# HADHB – Hydroxyacyl-CoA dehydrogenase trifunctional multienzyme complex subunit beta in Ictidomys tridecemlineatus [I3LYW1]

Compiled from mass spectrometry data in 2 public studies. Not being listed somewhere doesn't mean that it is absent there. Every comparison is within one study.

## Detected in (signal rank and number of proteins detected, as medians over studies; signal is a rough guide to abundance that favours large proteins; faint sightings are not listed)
- skeletal muscle fibers	rank 84 of 2600 (1 study)

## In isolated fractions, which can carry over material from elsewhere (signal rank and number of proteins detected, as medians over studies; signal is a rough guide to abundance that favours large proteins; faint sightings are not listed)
- heart, organelle-enriched fraction	rank 17 of 110 (1 study)
- quadriceps muscle, organelle-enriched fraction	rank 15 of 78 (1 study)